Title: Protein content of wild-type mouse heart mitochondria

Mitochondria were isolated from the hearts of 17-week-old wild-type mice by differential centrifugation after homogenization with the protease subtilisin A. The proteins were dimethyl-labelled and digested with trypsin. This aliquot was taken before N-terminal peptide enrichment, so it reflects overall protein abundance in the preparation.

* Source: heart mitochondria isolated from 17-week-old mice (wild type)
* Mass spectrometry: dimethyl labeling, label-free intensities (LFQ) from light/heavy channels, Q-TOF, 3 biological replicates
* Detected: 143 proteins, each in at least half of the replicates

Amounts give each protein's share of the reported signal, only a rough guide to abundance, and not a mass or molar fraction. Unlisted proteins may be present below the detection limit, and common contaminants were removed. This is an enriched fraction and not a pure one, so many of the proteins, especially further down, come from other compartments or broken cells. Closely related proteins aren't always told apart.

rank,symbol,protein,share (%),found in,annotated in
1,Atp5f1a,"ATP synthase F(1) complex subunit alpha, mitochondrial",8,3/3,mitochondrion and cell membrane
2,Slc25a4,ADP/ATP translocase 1,3.9,3/3,mitochondrion and membrane
3,Mdh2,"Malate dehydrogenase, mitochondrial",3.1,3/3,mitochondrion
4,Hadha,"Trifunctional enzyme subunit alpha, mitochondrial",3,3/3,mitochondrion
5,Got2,"Aspartate aminotransferase, mitochondrial",2.2,3/3,mitochondrion and cell membrane
6,Aco2,"Aconitate hydratase, mitochondrial",2.1,3/3,mitochondrion
7,Idh2,"Isocitrate dehydrogenase [NADP], mitochondrial",2,3/3,mitochondrion
8,Acadl,"Long-chain specific acyl-CoA dehydrogenase, mitochondrial",2,3/3,mitochondrion
9,Atp5f1b,"ATP synthase F(1) complex catalytic subunit beta, mitochondrial",1.8,3/3,mitochondrion
10,Sdha,"Succinate dehydrogenase [ubiquinone] flavoprotein subunit, mitochondrial",1.7,3/3,mitochondrion
11,Hspa9,"Stress-70 protein, mitochondrial",1.7,3/3,mitochondrion and nucleus
12,Ckmt2,"Creatine kinase S-type, mitochondrial",1.6,3/3,mitochondrion
13,Uqcrc2,"Cytochrome b-c1 complex subunit 2, mitochondrial",1.5,3/3,mitochondrion
14,Uqcrb,Cytochrome b-c1 complex subunit 7,1.2,3/3,mitochondrion
15,Hadhb,"Trifunctional enzyme subunit beta, mitochondrial",1.2,3/3,mitochondrion and endoplasmic reticulum
16,Etfa,"Electron transfer flavoprotein subunit alpha, mitochondrial",1.2,3/3,mitochondrion
17,Nnt,"NAD(P) transhydrogenase, mitochondrial",1.2,3/3,mitochondrion
18,Cox6c,Cytochrome c oxidase subunit 6C,1.1,3/3,mitochondrion
19,Atp5pd,"ATP synthase peripheral stalk subunit d, mitochondrial",1.1,3/3,mitochondrion
20,Atp5f1d,"ATP synthase F(1) complex subunit delta, mitochondrial",1.1,2/3,mitochondrion
21,Pdha1,"Pyruvate dehydrogenase E1 component subunit alpha, somatic form, mitochondrial",1.1,3/3,mitochondrion
22,Atp5po,"ATP synthase peripheral stalk subunit OSCP, mitochondrial",0.95,3/3,mitochondrion
23,Ndufv1,"NADH dehydrogenase [ubiquinone] flavoprotein 1, mitochondrial",0.94,3/3,mitochondrion
24,Cox4i1,"Cytochrome c oxidase subunit 4 isoform 1, mitochondrial",0.93,3/3,mitochondrion
25,Ndufs1,"NADH-ubiquinone oxidoreductase 75 kDa subunit, mitochondrial",0.9,3/3,mitochondrion
26,Acaa2,"3-ketoacyl-CoA thiolase, mitochondrial",0.88,3/3,mitochondrion
27,Acadm,"Medium-chain specific acyl-CoA dehydrogenase, mitochondrial",0.84,3/3,mitochondrion
28,Hspd1,"60 kDa heat shock protein, mitochondrial",0.79,3/3,mitochondrion
29,Uqcrc1,"Cytochrome b-c1 complex subunit 1, mitochondrial",0.74,3/3,mitochondrion
30,Cox5a,"Cytochrome c oxidase subunit 5A, mitochondrial",0.74,2/3,mitochondrion
31,Ogdh,2-oxoglutarate dehydrogenase complex component E1,0.73,3/3,mitochondrion and nucleus
32,Ndufb4,NADH dehydrogenase [ubiquinone] 1 beta subcomplex subunit 4,0.69,3/3,mitochondrion
33,Dld,"Dihydrolipoyl dehydrogenase, mitochondrial",0.66,3/3,mitochondrion and nucleus
34,Ndufs3,"NADH dehydrogenase [ubiquinone] iron-sulfur protein 3, mitochondrial",0.63,3/3,mitochondrion
35,Uqcrfs1,"Cytochrome b-c1 complex subunit Rieske, mitochondrial",0.62,3/3,mitochondrion
36,Atp5me,"ATP synthase F(0) complex subunit e, mitochondrial",0.59,3/3,mitochondrion
37,Chchd3,MICOS complex subunit Mic19,0.53,3/3,mitochondrion and cytoplasm
38,Ndufa8,NADH dehydrogenase [ubiquinone] 1 alpha subcomplex subunit 8,0.52,3/3,mitochondrion
39,Eci1,"Enoyl-CoA delta isomerase 1, mitochondrial",0.51,3/3,mitochondrion
40,Fh,"Fumarate hydratase, mitochondrial",0.5,3/3,mitochondrion and cytoplasm
41,Ndufa2,NADH dehydrogenase [ubiquinone] 1 alpha subcomplex subunit 2,0.49,3/3,mitochondrion
42,Etfdh,"Electron transfer flavoprotein-ubiquinone oxidoreductase, mitochondrial",0.48,3/3,mitochondrion
43,Cs,"Citrate synthase, mitochondrial",0.48,3/3,mitochondrion
44,Immt,MICOS complex subunit Mic60,0.41,3/3,mitochondrion
45,Slc25a5,ADP/ATP translocase 2,0.41,3/3,mitochondrion and membrane
46,Phb2,Prohibitin-2,0.39,3/3,mitochondrion and cytoplasm
47,Tufm,"Elongation factor Tu, mitochondrial",0.39,3/3,mitochondrion
48,Ndufa5,NADH dehydrogenase [ubiquinone] 1 alpha subcomplex subunit 5,0.39,3/3,mitochondrion
49,Mpc2,Mitochondrial pyruvate carrier 2,0.39,3/3,mitochondrion
50,Ndufa12,NADH dehydrogenase [ubiquinone] 1 alpha subcomplex subunit 12,0.38,3/3,mitochondrion
51,Sdhb,"Succinate dehydrogenase [ubiquinone] iron-sulfur subunit, mitochondrial",0.38,3/3,mitochondrion
52,Cyc1,"Cytochrome c1, heme protein, mitochondrial",0.37,3/3,mitochondrion
53,Ndufb1,NADH dehydrogenase [ubiquinone] 1 beta subcomplex subunit 1,0.37,3/3,mitochondrion
54,Atp5mf,"ATP synthase F(0) complex subunit f, mitochondrial",0.36,3/3,mitochondrion
55,Aldh6a1,"Methylmalonate-semialdehyde/malonate-semialdehyde dehydrogenase [acylating], mitochondrial",0.36,3/3,mitochondrion
56,Atp2a2,Sarcoplasmic/endoplasmic reticulum calcium ATPase 2,0.36,3/3,endoplasmic reticulum and sarcoplasmic reticulum membrane
57,Pdhb,"Pyruvate dehydrogenase E1 component subunit beta, mitochondrial",0.35,3/3,mitochondrion
58,Acads,"Short-chain specific acyl-CoA dehydrogenase, mitochondrial",0.35,3/3,mitochondrion
59,Ndufb10,NADH dehydrogenase [ubiquinone] 1 beta subcomplex subunit 10,0.35,3/3,mitochondrion
60,Acsl1,Long-chain-fatty-acid--CoA ligase 1,0.34,3/3,mitochondrion and peroxisome
61,Uqcrq,Cytochrome b-c1 complex subunit 8,0.34,3/3,mitochondrion
62,Ndufb5,"NADH dehydrogenase [ubiquinone] 1 beta subcomplex subunit 5, mitochondrial",0.34,3/3,mitochondrion
63,Hspe1,"10 kDa heat shock protein, mitochondrial",0.33,3/3,mitochondrion
64,Etfb,Electron transfer flavoprotein subunit beta,0.33,3/3,mitochondrion
65,Ndufs7,"NADH dehydrogenase [ubiquinone] iron-sulfur protein 7, mitochondrial",0.33,3/3,mitochondrion
66,Ndufs4,"NADH dehydrogenase [ubiquinone] iron-sulfur protein 4, mitochondrial",0.32,3/3,mitochondrion
67,Atp5f1c,"ATP synthase F(1) complex subunit gamma, mitochondrial",0.31,3/3,mitochondrion
68,Ppif,"Peptidyl-prolyl cis-trans isomerase F, mitochondrial",0.3,3/3,mitochondrion
69,Ech1,"Delta(3,5)-Delta(2,4)-dienoyl-CoA isomerase, mitochondrial",0.3,3/3,mitochondrion and peroxisome
70,Sucla2,"Succinate--CoA ligase [ADP-forming] subunit beta, mitochondrial",0.29,3/3,mitochondrion
71,Echs1,"Enoyl-CoA hydratase, mitochondrial",0.29,3/3,mitochondrion
72,Ndufb6,NADH dehydrogenase [ubiquinone] 1 beta subcomplex subunit 6,0.29,2/3,mitochondrion
73,Ndufb11,"NADH dehydrogenase [ubiquinone] 1 beta subcomplex subunit 11, mitochondrial",0.29,3/3,mitochondrion
74,Acadvl,"Very long-chain specific acyl-CoA dehydrogenase, mitochondrial",0.28,3/3,mitochondrion
75,Phb1,Prohibitin 1,0.26,3/3,mitochondrion and nucleus
76,Cpt2,"Carnitine O-palmitoyltransferase 2, mitochondrial",0.25,3/3,mitochondrion
77,Slc25a12,"Electrogenic aspartate/glutamate antiporter SLC25A12, mitochondrial",0.25,3/3,mitochondrion
78,Tnni3,"Troponin I, cardiac muscle",0.25,2/3,
79,Ndufa9,"NADH dehydrogenase [ubiquinone] 1 alpha subcomplex subunit 9, mitochondrial",0.25,3/3,mitochondrion
80,Nipsnap2,Protein NipSnap homolog 2,0.25,3/3,mitochondrion and cytoplasm
81,Aldh4a1,"Delta-1-pyrroline-5-carboxylate dehydrogenase, mitochondrial",0.25,3/3,mitochondrion
82,Ndufa6,NADH dehydrogenase [ubiquinone] 1 alpha subcomplex subunit 6,0.24,2/3,mitochondrion
83,Ndufv2,"NADH dehydrogenase [ubiquinone] flavoprotein 2, mitochondrial",0.24,3/3,mitochondrion
84,Coq9,"Ubiquinone biosynthesis protein COQ9, mitochondrial",0.23,3/3,mitochondrion
85,Ndufb9,NADH dehydrogenase [ubiquinone] 1 beta subcomplex subunit 9,0.23,3/3,mitochondrion
86,Decr1,"2,4-dienoyl-CoA reductase [(3E)-enoyl-CoA-producing], mitochondrial",0.23,3/3,mitochondrion
87,Acat1,"Acetyl-CoA acetyltransferase, mitochondrial",0.21,3/3,mitochondrion
88,H4c1,Histone H4,0.21,3/3,nucleus and chromosome
89,Myh7,Myosin-7,0.19,3/3,cytoplasm and myofibril
90,Ndufa10,"NADH dehydrogenase [ubiquinone] 1 alpha subcomplex subunit 10, mitochondrial",0.19,3/3,mitochondrion
91,Slc25a3,Solute carrier family 25 member 3,0.17,3/3,mitochondrion
92,Hsd17b10,3-hydroxyacyl-CoA dehydrogenase type-2,0.17,3/3,mitochondrion
93,H3-3a/H3-5/H3c2/…,Histone H3.3,0.16,3/3,nucleus and chromosome
94,Prdx3,"Thioredoxin-dependent peroxide reductase, mitochondrial",0.16,2/3,mitochondrion and cytoplasm
95,Slc25a11,Mitochondrial 2-oxoglutarate/malate carrier protein,0.16,3/3,mitochondrion
96,Ndufa11,NADH dehydrogenase [ubiquinone] 1 alpha subcomplex subunit 11,0.16,3/3,mitochondrion
97,Crat,Carnitine O-acetyltransferase,0.15,3/3,endoplasmic reticulum and peroxisome
98,Lrpprc,"Leucine-rich PPR motif-containing protein, mitochondrial",0.15,3/3,mitochondrion and nucleus
99,Alb,Albumin,0.15,3/3,secreted
100,Mtfp1,Mitochondrial fission process protein 1,0.14,3/3,mitochondrion
101,Acot2,"Acyl-coenzyme A thioesterase 2, mitochondrial",0.14,3/3,mitochondrion
102,Dhrs4,Dehydrogenase/reductase SDR family member 4,0.14,3/3,peroxisome
103,Aldh2,"Aldehyde dehydrogenase, mitochondrial",0.14,3/3,mitochondrion
104,Cpt1b,"Carnitine O-palmitoyltransferase 1, muscle isoform",0.12,3/3,mitochondrion
105,Idh3a,"Isocitrate dehydrogenase [NAD] subunit alpha, mitochondrial",0.11,2/3,mitochondrion
106,Pdhx,"Pyruvate dehydrogenase protein X component, mitochondrial",0.11,3/3,mitochondrion
107,Oat,"Ornithine aminotransferase, mitochondrial",0.11,3/3,mitochondrion
108,Acss1,"Acetyl-coenzyme A synthetase 2-like, mitochondrial",0.096,3/3,mitochondrion
109,Slc25a20,Mitochondrial carnitine/acylcarnitine carrier protein,0.096,3/3,mitochondrion
110,Actn1/Actn2/Actn3/…,Alpha-actinin-1,0.096,2/3,cytoplasm and cytoskeleton
111,Pcca,"Propionyl-CoA carboxylase alpha chain, mitochondrial",0.095,3/3,mitochondrion
112,Higd1a,"HIG1 domain family member 1A, mitochondrial",0.092,3/3,mitochondrion
113,Slirp,"SRA stem-loop-interacting RNA-binding protein, mitochondrial",0.088,2/3,mitochondrion and nucleus
114,Idh3g,"Isocitrate dehydrogenase [NAD] subunit gamma 1, mitochondrial",0.085,3/3,mitochondrion
115,Oxct1,"Succinyl-CoA:3-ketoacid coenzyme A transferase 1, mitochondrial",0.085,2/3,mitochondrion
116,Idh3b,Isocitrate dehydrogenase,0.083,3/3,
117,Macrod1,ADP-ribose glycohydrolase MACROD1,0.082,3/3,nucleus
118,Dlat,"Dihydrolipoyllysine-residue acetyltransferase component of pyruvate dehydrogenase complex, mitochondrial",0.076,3/3,mitochondrion
119,Eci2,Enoyl-CoA delta isomerase 2,0.075,3/3,mitochondrion and peroxisome
120,Slc25a13,"Electrogenic aspartate/glutamate antiporter SLC25A13, mitochondrial",0.074,2/3,mitochondrion
121,Myl4,Myosin light chain 4,0.07,3/3,
122,Clybl,"Citramalyl-CoA lyase, mitochondrial",0.069,3/3,mitochondrion
123,Ndufa4,Cytochrome c oxidase subunit NDUFA4,0.065,2/3,mitochondrion
124,Lonp1,"Lon protease homolog, mitochondrial",0.062,3/3,mitochondrion
125,Coq8a,"Atypical kinase COQ8A, mitochondrial",0.058,3/3,mitochondrion
126,Glud1,"Glutamate dehydrogenase 1, mitochondrial",0.054,3/3,mitochondrion and endoplasmic reticulum
127,Gfm1,"Elongation factor G, mitochondrial",0.054,3/3,mitochondrion
128,Mmut,"Methylmalonyl-CoA mutase, mitochondrial",0.054,3/3,mitochondrion and cytoplasm
129,Iars2,"Isoleucine--tRNA ligase, mitochondrial",0.053,3/3,mitochondrion
130,Myl7,"Myosin regulatory light chain 2, atrial isoform",0.05,2/3,
131,Hsdl2,Hydroxysteroid dehydrogenase-like protein 2,0.047,2/3,peroxisome and mitochondrion
132,Myom1,Myomesin-1,0.045,3/3,cytoplasm and myofibril
133,Afg3l2,Mitochondrial inner membrane m-AAA protease component AFG3L2,0.039,3/3,mitochondrion
134,Ppa2,"Inorganic pyrophosphatase 2, mitochondrial",0.037,2/3,mitochondrion
135,Apoo,MICOS complex subunit Mic26,0.035,2/3,mitochondrion and endoplasmic reticulum
136,Gcdh,"Glutaryl-CoA dehydrogenase, mitochondrial",0.035,2/3,mitochondrion
137,Clpx,"ATP-dependent clpX-like chaperone, mitochondrial",0.032,2/3,mitochondrion
138,Myom2,Myomesin 2,0.032,2/3,
139,Actb/Actg1,"Actin, cytoplasmic 1",0.03,2/3,cytoplasm and cytoskeleton
140,Cox5b,"Cytochrome c oxidase subunit 5B, mitochondrial",0.028,2/3,mitochondrion
141,Pdk4,"[Pyruvate dehydrogenase (acetyl-transferring)] kinase isozyme 4, mitochondrial",0.025,3/3,mitochondrion
142,Dnaja3,"DnaJ homolog subfamily A member 3, mitochondrial",0.022,3/3,mitochondrion and cytoplasm
143,Pdk2,"[Pyruvate dehydrogenase (acetyl-transferring)] kinase isozyme 2, mitochondrial",0.02,2/3,mitochondrion

Most of the list is made up of ATP synthase, respiratory chain, TCA cycle and fatty-acid oxidation enzymes, as expected for mitochondria from a heart that relies heavily on oxidative metabolism. The preparation is a crude mitochondrial fraction, so non-mitochondrial cardiomyocyte proteins can be carried over into it. Values are each protein's share of the total measured intensity, not absolute amounts.